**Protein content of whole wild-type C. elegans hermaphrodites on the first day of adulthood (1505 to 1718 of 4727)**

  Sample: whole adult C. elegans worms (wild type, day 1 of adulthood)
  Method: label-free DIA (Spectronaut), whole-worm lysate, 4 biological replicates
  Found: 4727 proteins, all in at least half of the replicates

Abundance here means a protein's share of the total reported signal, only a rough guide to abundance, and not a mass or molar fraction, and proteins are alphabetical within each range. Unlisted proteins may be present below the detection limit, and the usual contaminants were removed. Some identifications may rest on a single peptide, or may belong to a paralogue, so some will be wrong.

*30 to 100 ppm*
  2O16 (2O16) [G5EC67]
  aagr-1 (Acid Alpha Glucosidase Relate) [Q19004]
  aagr-4 (Acid Alpha Glucosidase Relate) [O17352]
  acox-1.1 (Acyl-coenzyme A oxidase acox-1.1) [O62140]
  ain-1 (ALG-1 INteracting protein) [Q17740]
  ajm-1 (Apical junction molecule ajm-1) [A0A1C3NSL9]
  alh-13 (Probable delta-1-pyrroline-5-carboxylate synthase) [P54889]
  alx-1 (Apoptosis-linked gene 2-interacting protein X 1) [P34552]
  aly-2 (Ref/ALY RNA export adaptor family) [O62183]
  apb-1 (AP complex subunit beta) [Q9N4F3]
  aprt-1 (Adenine phosphoribosyltransferase) [P91455]
  argk-1 (ARGinine Kinase) [O45518]
  arx-2 (Actin-related protein 2) [P53489]
  asd-2 (RNA-binding protein asd-2) [G5EFF1]
  atic-1 (5-Aminoimidazole-4-carboxamide ribonucleotide formylTransferase/IMP Cyclohydrolase homolog) [Q95QQ4]
  B0379.1 (Uncharacterized protein) [Q9XU45]
  B0395.3 (Choline/carnitine acyltransferase domain-containing protein) [Q17499]
  bca-2 (Carbonic anhydrase) [D3NQA9]
  bre-1 (GDP-mannose 4,6 dehydratase 1) [Q18801]
  bub-3 (Mitotic checkpoint protein bub-3) [Q9XWH0]
  C01B4.6 (Aldose 1-epimerase) [G5ECR6]
  C01G6.3 (Lipoprotein) [Q17572]
  C07A12.7 (TOM1-like protein 2) [H2KYH5]
  C11D2.7 (PUA domain-containing protein) [Q8MXH7]
  C23H5.8 (Reelin domain-containing protein) [H2KYX9]
  C37C3.2 (Eukaryotic translation initiation factor 5) [Q22918]
  C38C10.2 (Uncharacterized transporter slc-17.2) [Q03567]
  cdc-42 (Cell division control protein 42 homolog) [Q05062]
  CELE_F07A11.5 (Ribokinase) [Q19133]
  CELE_F08F1.4 (Uncharacterized protein) [H2KZN5]
  CELE_F20D1.9 (Mitochondrial glutamate carrier 1) [Q93540]
  CELE_F20D6.11 (Rieske domain-containing protein) [Q19655]
  CELE_F21H7.5 (Major sperm protein) [O45386]
  CELE_F35G12.12 (26S proteasome non-ATPase regulatory subunit 5) [Q20058]
  CELE_F44E7.9 (Rab5-interacting protein) [O16254]
  CELE_F47G9.1 (GOLD domain-containing protein) [Q20546]
  CELE_F48C1.6 (OCIA domain-containing protein) [O01572]
  CELE_F48E3.4 (Peptidase S1 domain-containing protein) [Q9GPA1]
  CELE_F53B3.6 (RNA-binding protein 6) [Q20711]
  CELE_F54D5.3 (NIM-2 protein) [Q20769]
  CELE_F55A11.1 (EF-hand domain-containing protein) [Q20796]
  CELE_F56B3.11 (Mitochondrial import inner membrane translocase subunit Tim21) [Q9TXR7]
  CELE_F56B3.4 (RNA polymerase II-associated protein 1 N-terminal domain-containing protein) [C3JXE2]
  CELE_K02F3.9 (DUF148 domain-containing protein) [Q21151]
  CELE_K07C11.3 (NTR domain-containing protein) [Q21267]
  CELE_K07F5.15 (Leydig cell tumor 10 kDa protein homolog) [I7J4C6]
  CELE_K08D12.3 (CCHC-type domain-containing protein) [Q966I7]
  CELE_K08D8.6 (CUB-like domain-containing protein) [G5ECH9]
  CELE_K09E2.3 (DUF1513 domain-containing protein) [Q21392]
  CELE_K11D12.13 (BPTI/Kunitz inhibitor domain-containing protein) [Q4R127]
  CELE_K11D12.7 (BPTI/Kunitz inhibitor domain-containing protein) [O44622]
  CELE_R07E3.1 (Pept_C1 domain-containing protein) [Q21810]
  CELE_R53.5 (Peroxiredoxin-like 2A) [Q22020]
  CELE_T04A8.7 (1,4-alpha-glucan branching enzyme) [Q22137]
  CELE_T12D8.10 (BolA family protein) [Q69ZI6]
  CELE_T14G8.3 (Hypoxia up-regulated protein 1) [Q22515]
  CELE_T25B9.1 (Aminotransferase class I/classII large domain-containing protein) [Q22768]
  CELE_T28H10.3 (legumain) [G5EBF4]
  CELE_W03F8.4 (EKC/KEOPS complex subunit TPRKB) [O44566]
  CELE_W04B5.3 (Galectin) [H2KZL1]
  CELE_Y38E10A.24 (Complex I-B12) [Q9NAI7]
  CELE_Y47G6A.21 (DeHydrogenases, Short chain) [Q9BL81]
  CELE_Y53G8AR.9 (C3H1-type domain-containing protein) [Q9N3F7]
  CELE_Y53H1B.2 (Slit-like 3 protein) [G5EDV7]
  CELE_Y54F10AR.1 (Phosphatidylinositol transfer protein N-terminal domain-containing protein) [Q965T2]
  CELE_Y55F3AR.2 (Thioredoxin domain-containing protein) [Q9N357]
  CELE_Y55F3BR.6 (SHSP domain-containing protein) [Q9N350]
  CELE_Y62H9A.3 (Candidate secreted effector protein) [Q9XWT5]
  CELE_Y71H2AM.13 (Carboxylesterase type B domain-containing protein) [Q9BL43]
  CELE_Y76B12C.3 (Selenoprotein F) [Q9N4C6]
  CELE_Y94H6A.10 (Ulp1 protease family, C-terminal catalytic domain containing protein) [Q75MI6]
  CELE_ZK1098.11 (Protein NATD1) [G5EE42]
  CELE_ZK550.3 (Peptidase M3A/M3B catalytic domain-containing protein) [O62512]
  cht-1 (Probable endochitinase) [Q11174]
  clec-67 (C-type LECtin) [Q8ITX4]
  coa-7 (Cytochrome c oxidase assembly factor 7 homolog) [Q23450]
  col-122 (COLlagen) [Q22183]
  cope-1 (Coatomer subunit epsilon) [O62246]
  cpt-2 (Carnitine Palmitoyl Transferase) [G5ECS9]
  cup-2 (Derlin-1) [Q93561]
  cysl-4 (Cysteine synthase) [O16284]
  dcaf-1 (DDB1- and CUL4-associated factor homolog 1) [Q21106]
  decr-1.1 (Uncharacterized oxidoreductase F53C11.3) [Q93761]
  del-6 (DEgenerin Like) [Q8MPW0]
  dhs-13 (DeHydrogenases, Short chain) [O16619]
  dhs-14 (DeHydrogenases, Short chain) [Q9N5G3]
  dnc-1 (DyNactin Complex component) [E2JKZ0]
  dnc-3 (DyNactin Complex component) [Q965K5]
  dnj-19 (DNaJ domain (Prokaryotic heat shock protein)) [O16303]
  dnj-20 (DnaJ homolog dnj-20) [Q8MPX3]
  dnj-21 (Mitochondrial import inner membrane translocase subunit TIM14) [P91454]
  dod-23 (Downstream Of DAF-16 (Regulated by DAF-16)) [Q20615]
  dpf-5 (Dipeptidyl Peptidase Four (IV) family) [Q9TYX1]
  dpy-23 (AP-2 complex subunit mu) [P35603]
  drr-1 (Dietary Restriction Response (WT but not eat-2 lifespan increased)) [O02268]
  dyci-1 (DYnein Chain, light Intermediate) [O45087]
  dyn-1 (Dynamin) [P39055]
  ech-4 (Enoyl-CoA Hydratase) [Q09603]
  eel-1 (Enhancer of EfL-1 mutant phenotype) [Q9GUP2]
  eif-3.F (Eukaryotic translation initiation factor 3 subunit F) [Q18967]
  elb-1 (ELongin B) [G5ECR7]
  elo-3 (Putative fatty acid elongase 3) [P49191]
  emb-9 (Collagen alpha-1(IV) chain) [P17139]
  emc-2 (EMC Endoplasmic Membrane protein Complex (Yeast EMC) homolog) [O76630]
  erp-44.2 (Endoplasmic reticulum resident protein 44.2) [Q17688]
  F13C5.5 (Uncharacterized protein F13C5.5) [O76565]
  F32A5.4 (Uncharacterized protein F32A5.4) [Q19948]
  fahd-1 (Oxaloacetate tautomerase fahd-1, mitochondrial) [P34673]
  fbxa-136 (F-box A protein) [G5EF28]
  fln-2 (FiLamiN (Actin binding protein) homolog) [A0A0K3AW96]
  gfm-1 (Elongation factor G, mitochondrial) [Q9XV52]
  gln-6 (GLutamiNe synthetase (Glutamate-ammonia ligase)) [O02225]
  gpdh-3 (Probable glycerol-3-phosphate dehydrogenase, mitochondrial) [P90795]
  gspd-1 (Glucose-6-phosphate 1-dehydrogenase) [Q27464]
  gut-2 (U6 snRNA-associated Sm-like protein LSm2) [E1B6V1]
  haf-9 (HAlF transporter (PGP related)) [O44897]
  him-4 (High Incidence of Males (Increased X chromosome loss)) [G5ED27]
  hmg-5 (HMG box-containing protein 5) [Q94234]
  hrpf-1 (HnRNP F homolog) [Q9BIB7]
  icd-2 (Inhibitor of Cell Death) [V6CKR1]
  ifd-2 (Intermediate filament protein ifd-2) [Q19782]
  ife-2 (Eukaryotic translation initiation factor 4E-2) [Q21693]
  iffb-1 (Eukaryotic translation initiation factor eIF5B) [G5EGT7]
  inx-12 (Innexin-12) [O01634]
  istr-1 (Increased Sodium Tolerance Related) [G5EDV6]
  kcc-1 (K+/Cl-Cotransporter) [S6FWN4]
  klp-12 (Kinesin-like protein klp-12) [G5EGS3]
  let-60 (Ras protein let-60) [P22981]
  let-716 (rRNA biogenesis protein RRP5) [Q18038]
  lonp-1 (Lon protease homolog, mitochondrial) [O44952]
  lys-8 (LYSozyme) [Q09975]
  mak-2 (MAP kinase-activated protein kinase mak-2) [Q965G5]
  map-1 (Methionine aminopeptidase) [Q965Y1]
  maph-1.3 (Microtubule-Associated Protein Homolog) [Q18494]
  math-33 (Ubiquitin carboxyl-terminal hydrolase) [G3MU79]
  mca-2 (Calcium-transporting ATPase) [Q9TYP9]
  mcm-2 (DNA helicase) [Q9XXI9]
  mcm-5 (DNA replication licensing factor mcm-5) [Q21902]
  mdt-9 (Guanine nucleotide exchange factor MSS4) [Q0KHC0]
  mff-2 (Mitochondrial Fission Factor) [P91344]
  mif-2 (MIF-like protein mif-2) [Q18785]
  mlp-1 (MLP/CRP family (Muscle LIM Protein/Cysteine-rich Protein)) [H2KZV8]
  mrpl-23 (Large ribosomal subunit protein uL23m) [Q9GYS9]
  mrpl-46 (Mitochondrial Ribosomal Protein, Large) [C0VXV6]
  mrpl-47 (Mitochondrial Ribosomal Protein, Large) [Q2L6V1]
  mrpl-53 (Mitochondrial Ribosomal Protein, Large) [Q7YX52]
  mrps-31 (Small ribosomal subunit protein mS31) [Q09261]
  mrps-35 (Mitochondrial Ribosomal Protein, Small) [Q9NEI6]
  mtx-1 (Metaxin-1 homolog) [O45503]
  nex-2 (Annexin) [Q27512]
  ngp-1 (Nucleolar GTP-binding protein 2) [Q9U365]
  nid-1 (NIDogen (Basement membrane protein)) [C7FZU3]
  nmy-1 (Non-muscle MYosin) [Q20641]
  npp-12 (Nuclear Pore complex Protein) [P91495]
  nsf-1 (Vesicle-fusing ATPase) [Q94392]
  nstp-4 (UDP-N-acetylglucosamine/UDP-N-acetylgalactosamine transporter nstp-4) [O16658]
  ntl-3 (NOT-Like (Yeast CCR4/NOT complex component)) [G5EFX8]
  nucb-1 (NUCleoBindin homolog) [Q20384]
  ogdh-2 (Probable 2-oxoadipate dehydrogenase complex component E1 homolog) [Q23629]
  oig-2 (One IG domain) [Q9XWM1]
  ost-1 (SPARC) [P34714]
  phy-2 (Prolyl 4-hydroxylase subunit alpha-2) [Q20065]
  plst-1 (PLaSTin (Actin bundling protein) homolog) [U4PBU8]
  pmt-1 (Phosphoethanolamine N-methyltransferase 1) [Q23552]
  pod-2 (Acetyl-CoA carboxylase) [Q9GZI3]
  pqn-24 (Prion-like-(Q/N-rich)-domain-bearing protein) [O01876]
  pud-4 (Protein Up-regulated in Daf-2(Gf)) [M1ZJ62]
  pyk-2 (Pyruvate kinase) [D3YT36]
  rab-5 (RAB family) [P91857]
  rfp-1 (E3 ubiquitin-protein ligase bre-1) [P34537]
  rhi-1 (Probable rho GDP-dissociation inhibitor) [Q20496]
  rnp-3 (RNP (RRM RNA binding domain) containing) [Q21323]
  rrsr-1 (Ribosome biogenesis regulatory protein homolog) [Q9XVT0]
  rsp-8 (SR Protein (Splicing factor)) [Q9XTZ2]
  rsu-1 (Ras SUppressor homolog) [Q09497]
  sdha-2 (Succinate dehydrogenase [ubiquinone] flavoprotein subunit, mitochondrial) [O44954]
  sec-24.1 (Yeast SEC homolog) [Q19371]
  snap-1 (SNAP (Soluble NSF Attachment Protein) homolog) [Q18921]
  snr-5 (Probable small nuclear ribonucleoprotein F) [P34659]
  spp-18 (SaPosin-like Protein family) [A0A061AKY5]
  spr-2 (Suppressor of presenilin-2) [Q18240]
  SRP54 (Signal recognition particle 54 kDa protein) [G5EE80]
  srpa-68 (Signal recognition particle subunit SRP68) [Q20822]
  stl-1 (Stomatin-like protein stl-1) [H2FLJ1]
  sto-1 (Stomatin-1) [Q19200]
  sur-5 (Acetoacetyl-CoA synthetase) [Q21166]
  tag-196 (Cathepsin F) [O16454]
  tiar-1 (Cytotoxic granule-associated RNA binding protein tiar-1) [Q95QV8]
  timm-23 (Translocase, Inner Mitochondrial Membrane) [Q9XVQ2]
  tin-9.1 (Mitochondrial import inner membrane translocase subunit Tim9) [Q17754]
  tni-1 (Troponin I 1) [Q20334]
  tofu-6 (Embryonic developmental protein tofu-6) [Q09293]
  ttr-34 (TransThyretin-Related family domain) [A3FPK9]
  ttr-59 (TransThyretin-Related family domain) [H2KYJ2]
  txl-1 (ThioredoXin-Like) [G5EES9]
  uba-5 (Ubiquitin-like modifier-activating enzyme 5) [P91430]
  ubc-12 (NEDD8-conjugating enzyme ubc-12) [Q9XVK5]
  ubh-3 (Ubiquitin carboxyl-terminal hydrolase) [Q965V9]
  ubxn-6 (UBX domain-containing protein 6) [Q8WTJ4]
  uggt-1 (UDP-Glucose Glycoprotein glucosylTransferase) [Q9GPA0]
  ugt-1 (UDP-GlucuronosylTransferase) [Q17403]
  ugt-49 (UDP-glucuronosyltransferase) [Q17399]
  unc-43 (Calcium/calmodulin-dependent protein kinase type II) [O62305]
  unc-52 (Basement membrane proteoglycan) [Q06561]
  vps-4 (Related to yeast Vacuolar Protein Sorting factor) [Q9BL83]
  wrk-1 (Wrapper/Rega-1/Klingon homolog) [H2KZN9]
  Y48B6A.1 (Ribosome biogenesis protein BOP1 homolog) [Q9U2A9]
  Y54E10A.10 (Ribosome production factor 2 homolog) [Q9N3F0]
  Y57G11C.3 (Putative 6-phosphogluconolactonase) [O18229]
  Y92H12BR.3 (Uncharacterized protein Y92H12BR.3) [Q9BPN8]
  ykt-6 (YKT6 (Yeast v-SNARE) homolog) [Q9TXZ9]
  zbp-1 (Zipcode Binding Protein homolog) [K8FE02]
  zig-9 (2 (Zwei) IG domain protein) [Q95Y79]
  zyx-1 (Zyxin) [Q9U3F4]